Title: Xenopus tropicalis Erlin (erlin2) [A0A6I8QUT6]

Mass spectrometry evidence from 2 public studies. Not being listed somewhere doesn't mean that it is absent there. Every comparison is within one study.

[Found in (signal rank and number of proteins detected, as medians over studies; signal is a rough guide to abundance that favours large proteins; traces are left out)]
- embryo | #520 of 1900 (1 study)
- toe tip with claw | #590 of 2100 (1 study)
- back skin | #710 of 2100 (1 study)
- toe tip | #790 of 2300 (1 study)